## UBE2R2, E2 ubiquitin-conjugating enzyme in Bos taurus

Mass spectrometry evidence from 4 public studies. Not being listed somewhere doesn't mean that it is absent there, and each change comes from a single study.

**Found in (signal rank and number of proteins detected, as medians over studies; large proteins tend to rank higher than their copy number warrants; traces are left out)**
submandibular gland; rank 1300 of 3100 (1 study)
testis; rank 2100 of 4400 (1 study)
granulosa cells; rank 2500 of 4100 (1 study)
kidney; rank 3500 of 5200 (1 study)